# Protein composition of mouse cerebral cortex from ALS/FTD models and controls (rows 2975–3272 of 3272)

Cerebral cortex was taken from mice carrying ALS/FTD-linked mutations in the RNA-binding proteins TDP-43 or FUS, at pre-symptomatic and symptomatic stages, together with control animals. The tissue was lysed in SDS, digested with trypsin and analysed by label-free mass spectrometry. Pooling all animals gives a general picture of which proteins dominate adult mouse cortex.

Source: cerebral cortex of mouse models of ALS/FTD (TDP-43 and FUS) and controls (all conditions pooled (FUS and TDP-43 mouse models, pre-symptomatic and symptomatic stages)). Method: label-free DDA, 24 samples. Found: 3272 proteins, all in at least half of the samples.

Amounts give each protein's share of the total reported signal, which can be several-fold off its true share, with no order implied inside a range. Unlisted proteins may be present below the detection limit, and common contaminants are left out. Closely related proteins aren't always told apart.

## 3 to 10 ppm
gene	name
Abcb9	ABC-type oligopeptide transporter ABCB9
Abcg2	Broad substrate specificity ATP-binding cassette transporter ABCG2
Abhd4	(Lyso)-N-acylphosphatidylethanolamine lipase
Acap2	Arf-GAP with coiled-coil, ANK repeat and PH domain-containing protein 2
Acot2	Acyl-coenzyme A thioesterase 2, mitochondrial
Actl6b	Actin-like protein 6B
Acy1	Aminoacylase-1
Adck1	AarF domain-containing protein kinase 1
Agfg2	Arf-GAP domain and FG repeat-containing protein 2
Ahi1	Jouberin
Aida	Axin interactor, dorsalization-associated protein
Aldh3b1	Aldehyde dehydrogenase family 3 member B1
Ampd3	AMP deaminase 3
Ankfy1	Rabankyrin-5
Anpep	Aminopeptidase N
Arfgap2	ADP-ribosylation factor GTPase-activating protein 2
Arfip1	Arfaptin-1
Arhgap5	Rho GTPase-activating protein 5
Arsa	Arylsulfatase A
Aspscr1	Tether containing UBX domain for GLUT4
Atat1	Alpha-tubulin N-acetyltransferase 1
B2m	Beta-2-microglobulin
Bpnt2	Golgi-resident adenosine 3',5'-bisphosphate 3'-phosphatase
Bzw2	eIF5-mimic protein 1
C2cd4c	C2 calcium-dependent domain-containing protein 4C
Cacna1a	Voltage-dependent P/Q-type calcium channel subunit alpha-1A
Cc2d1a	Coiled-coil and C2 domain-containing protein 1A
Ccar1	Cell division cycle and apoptosis regulator protein 1
Ccdc127	Coiled-coil domain-containing protein 127
Ccdc47	PAT complex subunit CCDC47
Cdkl5	Cyclin-dependent kinase-like 5
Cfap418	Cilia- and flagella-associated protein 418
Chchd4	Mitochondrial intermembrane space import and assembly protein 40
Chmp2b	Charged multivesicular body protein 2b
Chn1	N-chimaerin
Clcn6	H(+)/Cl(-) exchange transporter 6
Cmc1	COX assembly mitochondrial protein homolog
Cmtm4	CKLF-like MARVEL transmembrane domain-containing protein 4
Commd9	COMM domain-containing protein 9
Cops7b	COP9 signalosome complex subunit 7b
Cpsf7	Cleavage and polyadenylation specificity factor subunit 7
Cyp51a1	Lanosterol 14-alpha demethylase
Derl1	Derlin-1
Dgki	Diacylglycerol kinase iota
Dgkq	Diacylglycerol kinase theta
Dock4	Dedicator of cytokinesis protein 4
Dtx3	Probable E3 ubiquitin-protein ligase DTX3
Dtymk	Thymidylate kinase
Efnb3	Ephrin-B3
Eif6	Eukaryotic translation initiation factor 6
Elp3	Elongator complex protein 3
Erc1	ELKS/Rab6-interacting/CAST family member 1
Faf1	FAS-associated factor 1
Fam114a2	Protein FAM114A2
Fbxl20	F-box/LRR-repeat protein 20
Flii	Protein flightless-1 homolog
Fmr1	Fragile X messenger ribonucleoprotein 1
Gab1	GRB2-associated-binding protein 1
Gfpt1	Glutamine--fructose-6-phosphate aminotransferase [isomerizing] 1
Gid8	Glucose-induced degradation protein 8 homolog
Glipr2	Golgi-associated plant pathogenesis-related protein 1
Golga7	Golgin subfamily A member 7
Gpsm1	G-protein-signaling modulator 1
Hap1	Huntingtin-associated protein 1
Hecw2	E3 ubiquitin-protein ligase HECW2
Hhatl	Protein-cysteine N-palmitoyltransferase HHAT-like protein
Homer2	Homer protein homolog 2
Hspbp1	Hsp70-binding protein 1
Iah1	Isoamyl acetate-hydrolyzing esterase 1 homolog
Igbp1	Immunoglobulin-binding protein 1
Isca2	Iron-sulfur cluster assembly 2 homolog, mitochondrial
Itfg1	T-cell immunomodulatory protein
Katnb1	Katanin p80 WD40 repeat-containing subunit B1
Kif3b	Kinesin-like protein KIF3B
Kmt2a	Histone-lysine N-methyltransferase 2A
Limk1	LIM domain kinase 1
Lsm12	Protein LSM12
Lsm8	U6 snRNA-associated Sm-like protein LSm8
Magi2	Membrane-associated guanylate kinase, WW and PDZ domain-containing protein 2
Marchf5	E3 ubiquitin-protein ligase MARCHF5
Metap1	Methionine aminopeptidase 1
Mical3	[F-actin]-monooxygenase MICAL3
Mix23	Protein MIX23
Mmab	Corrinoid adenosyltransferase MMAB
Mob1a/Mob1b	MOB kinase activator 1A
Mrpl21	Large ribosomal subunit protein bL21m
Mrpl37	Large ribosomal subunit protein mL37
Mrps23	Small ribosomal subunit protein mS23
Mrps34	Small ribosomal subunit protein mS34
Mtss2	Protein MTSS 2
Naa25	N-alpha-acetyltransferase 25, NatB auxiliary subunit
Naga	Alpha-N-acetylgalactosaminidase
Nck2	Cytoplasmic protein NCK2
Ndel1	Nuclear distribution protein nudE-like 1
Ndufaf3	NADH dehydrogenase [ubiquinone] 1 alpha subcomplex assembly factor 3
Necab1	N-terminal EF-hand calcium-binding protein 1
Nedd4l	E3 ubiquitin-protein ligase NEDD4-like
Nlgn4l	Neuroligin 4-like
Nos1	Nitric oxide synthase 1
Nwd2	NACHT and WD repeat domain-containing protein 2
Osbpl10	Oxysterol-binding protein-related protein 10
Paqr4	Progestin and adipoQ receptor family member 4
Parva	Alpha-parvin
Pcdh7	Protocadherin 7
Pcdh9	Protocadherin 9
Pcnp	PEST proteolytic signal-containing nuclear protein
Pdxdc1	Pyridoxal-dependent decarboxylase domain-containing protein 1
Pex11b	Peroxisomal membrane protein 11B
Plch2	1-phosphatidylinositol 4,5-bisphosphate phosphodiesterase eta-2
Plxnb2	Plexin-B2
Pnpla8	Calcium-independent phospholipase A2-gamma
Poldip2	Polymerase delta-interacting protein 2
Preb	Guanine nucleotide-exchange factor SEC12
Prrc2a	Protein PRRC2A
Prrc2c	Protein PRRC2C
Psd	PH and SEC7 domain-containing protein 1
Ptdss1	Phosphatidylserine synthase 1
Purg	Purine-rich element-binding protein gamma
Rab24	Ras-related protein Rab-24
Rab9a	Ras-related protein Rab-9A
Ralb	Ras-related protein Ral-B
Ranbp2	E3 SUMO-protein ligase RanBP2
Rasal2	RAS protein activator like 2
Reps1	RalBP1-associated Eps domain-containing protein 1
Rilpl1	RILP-like protein 1
Rnf11	RING finger protein 11
Rp2	Protein XRP2
Scamp2	Secretory carrier-associated membrane protein 2
Scarb2	Lysosome membrane protein 2
Sec62	Translocation protein SEC62
Sec63	Translocation protein SEC63 homolog
Selenof	Selenoprotein F
Septin10	Septin-10
Serpinb9	Leukocyte elastase inhibitor
Serpine2	Glia-derived nexin
Sez6l	Seizure 6-like protein
Sf3b5	Splicing factor 3B subunit 5
Sirt5	NAD-dependent protein deacylase sirtuin-5, mitochondrial
Slc38a2	Sodium-coupled neutral amino acid symporter 2
Slc39a6	Zinc transporter ZIP6
Slirp	SRA stem-loop-interacting RNA-binding protein, mitochondrial
Smu1	WD40 repeat-containing protein SMU1
Snapin	SNARE-associated protein Snapin
Snx30	Sorting nexin-30
Sorcs2	VPS10 domain-containing receptor SorCS2
Sos1	Son of sevenless homolog 1
Spryd7	SPRY domain-containing protein 7
Srp68	Signal recognition particle subunit SRP68
Stim1	Stromal interaction molecule 1
Taco1	Translational activator of cytochrome c oxidase 1
Tbc1d17	TBC1 domain family member 17
Thumpd1	THUMP domain-containing protein 1
Timm8b	Mitochondrial import inner membrane translocase subunit Tim8 B
Tm9sf4	Transmembrane 9 superfamily member 4
Tmem132b	Transmembrane protein 132B
Tmem160	Transmembrane protein 160
Tnc	Tenascin
Tnks1bp1	182 kDa tankyrase-1-binding protein
Tpd52l1	Tumor protein D53
Tpmt	Thiopurine S-methyltransferase
Tsc1	Hamartin
Tsc2	Tuberin
Ttc19	Tetratricopeptide repeat protein 19, mitochondrial
Ube2q1	Ubiquitin-conjugating enzyme E2 Q1
Ube4a	Ubiquitin conjugation factor E4 A
Ubl3	Ubiquitin-like protein 3
Ubl5	Ubiquitin-like protein 5
Usp10	Ubiquitin carboxyl-terminal hydrolase 10
Usp8	Ubiquitin carboxyl-terminal hydrolase 8
Vamp4	Vesicle-associated membrane protein 4
Vps18	Vacuolar protein sorting-associated protein 18 homolog
Vps35l	VPS35 endosomal protein-sorting factor-like
Washc5	WASH complex subunit 5
Wdr26	WD repeat-containing protein 26
Wnk2	Serine/threonine-protein kinase WNK2
Ybx1	Y-box-binding protein 1
Ythdf3	YTH domain-containing family protein 3
Zc3h15	Zinc finger CCCH domain-containing protein 15
Znf326	DBIRD complex subunit ZNF326

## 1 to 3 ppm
gene	protein
Acsl4	Long-chain-fatty-acid--CoA ligase 4
Adcy5	Adenylate cyclase type 5
Arhgap21	Rho GTPase-activating protein 21
Arhgap23	Rho GTPase-activating protein 23
Asic1	Acid-sensing ion channel 1
Bltp3b	Bridge-like lipid transfer protein family member 3B
Cacna1b	Voltage-dependent N-type calcium channel subunit alpha-1B
Carm1	Histone-arginine methyltransferase CARM1
Cars2	Probable cysteine--tRNA ligase, mitochondrial
Cast	Calpastatin
Ccdc93	Coiled-coil domain-containing protein 93
Cd151	CD151 antigen
Cdip1	Cell death-inducing p53-target protein 1
Cdk5rap3	CDK5 regulatory subunit-associated protein 3
Cmc4	Cx9C motif-containing protein 4
Commd10	COMM domain-containing protein 10
Commd2	COMM domain-containing protein 2
Cr1l	Complement component receptor 1-like protein
Cstf2	Cleavage stimulation factor subunit 2
Cul4a	Cullin-4A
Dhx30	ATP-dependent RNA helicase DHX30
Dnajc8	DnaJ homolog subfamily C member 8
Edf1	Endothelial differentiation-related factor 1
Eef1e1	Eukaryotic translation elongation factor 1 epsilon-1
Egfr	Epidermal growth factor receptor
Emc6	ER membrane protein complex subunit 6
Erlec1	Endoplasmic reticulum lectin 1
Esyt2	Extended synaptotagmin-2
F3	Tissue factor
Fam3c	Protein FAM3C
Fbxl15	F-box/LRR-repeat protein 15
Fto	Alpha-ketoglutarate-dependent dioxygenase FTO
Gca	Grancalcin
Get4	Golgi to ER traffic protein 4 homolog
Gmppa	Mannose-1-phosphate guanylyltransferase regulatory subunit alpha
Grm1	Metabotropic glutamate receptor 1
Gys1	Glycogen [starch] synthase, muscle
Hacd2	Very-long-chain (3R)-3-hydroxyacyl-CoA dehydratase 2
Haghl	Hydroxyacylglutathione hydrolase-like protein
Hdac6	Protein deacetylase HDAC6
Hdgfl2	Hepatoma-derived growth factor-related protein 2
Hdhd3	Haloacid dehalogenase-like hydrolase domain-containing protein 3
Igkc	Immunoglobulin kappa constant
Inpp5j	Phosphatidylinositol 4,5-bisphosphate 5-phosphatase A
Kpna6	Importin subunit alpha-7
Maged1	Melanoma-associated antigen D1
Mark3	MAP/microtubule affinity-regulating kinase 3
Mark4	MAP/microtubule affinity-regulating kinase 4
Mast3	Microtubule-associated serine/threonine-protein kinase 3
Mcat	Malonyl-CoA-acyl carrier protein transacylase, mitochondrial
Mrpl14	Large ribosomal subunit protein uL14m
Mrps18b	Small ribosomal subunit protein mS40
Mrps22	Small ribosomal subunit protein mS22
Mrps30	Large ribosomal subunit protein mL65
Mrps7	Small ribosomal subunit protein uS7m
Mybbp1a	Myb-binding protein 1A
Ncbp1	Nuclear cap-binding protein subunit 1
Nhlrc2	NHL repeat-containing protein 2
Pacsin3	Protein kinase C and casein kinase II substrate protein 3
Pcsk1	Neuroendocrine convertase 1
Pex14	Peroxisomal membrane protein PEX14
Phlda3	Pleckstrin homology-like domain family A member 3
Phospho1	Phosphoethanolamine/phosphocholine phosphatase
Pik3c3	Phosphatidylinositol 3-kinase catalytic subunit type 3
Polr2h	DNA-directed RNA polymerases I, II, and III subunit RPABC3
Ppih	Peptidyl-prolyl cis-trans isomerase H
Psmg1	Proteasome assembly chaperone 1
Pym1	Partner of Y14 and mago
Raly	RNA-binding protein Raly
Rbsn	Rabenosyn-5
Rprd1a	Regulation of nuclear pre-mRNA domain-containing protein 1A
Rtkn	Rhotekin
Sars2	Serine--tRNA ligase, mitochondrial
Scg3	Secretogranin-3
Sec11c	Signal peptidase complex catalytic subunit SEC11C
Sec61a2	Protein transport protein Sec61 subunit alpha isoform 2
Sel1l	Protein sel-1 homolog 1
Selenoo	Protein adenylyltransferase SelO, mitochondrial
Sephs1	Selenide, water dikinase 1
Sf3a2	Splicing factor 3A subunit 2
Sh2b1	SH2B adapter protein 1
Slc20a2	Sodium-dependent phosphate transporter 2
Slc25a19	Mitochondrial thiamine pyrophosphate carrier
Slc25a44	Solute carrier family 25 member 44
Slc7a2	Cationic amino acid transporter 2
Smim26	Gene model 561, (NCBI)
Spryd4	SPRY domain-containing protein 4
Srp19	Signal recognition particle 19 kDa protein
Srrm1	Serine/arginine repetitive matrix protein 1
Stmn3	Stathmin-3
Strbp	Spermatid perinuclear RNA-binding protein
Sugp2	SURP and G-patch domain-containing protein 2
Supv3l1	ATP-dependent RNA helicase SUPV3L1, mitochondrial
Synrg	Synergin gamma
Tbc1d13	TBC1 domain family member 13
Tbck	TBC domain-containing protein kinase-like protein
Tmem106b	Transmembrane protein 106B
Tmem63b	Mechanosensitive cation channel TMEM63B
Tpbg	Trophoblast glycoprotein
Ttc39c	Tetratricopeptide repeat protein 39C
Ttyh3	Protein tweety homolog 3
Ubqln4	Ubiquilin-4
Ubxn4	UBX domain-containing protein 4
Usp11	Ubiquitin carboxyl-terminal hydrolase 11
Vps25	Vacuolar protein-sorting-associated protein 25
Wasf2	Actin-binding protein WASF2
Washc1	WASH complex subunit 1
Washc4	WASH complex subunit 4
Zbtb8os	Protein archease
Zfand2b	AN1-type zinc finger protein 2B
Zyg11b	Protein zyg-11 homolog B

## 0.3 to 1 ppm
gene	protein name
Arhgap39	Rho GTPase-activating protein 39
Ddrgk1	DDRGK domain-containing protein 1
Emp2	Epithelial membrane protein 2
Evi5l	Ecotropic viral integration site 5 like
Map7	Ensconsin
Shfl	Shiftless antiviral inhibitor of ribosomal frameshifting protein homolog
Tmem201	Transmembrane protein 201

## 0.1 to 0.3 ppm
gene	protein
Adra2a	Alpha-2A adrenergic receptor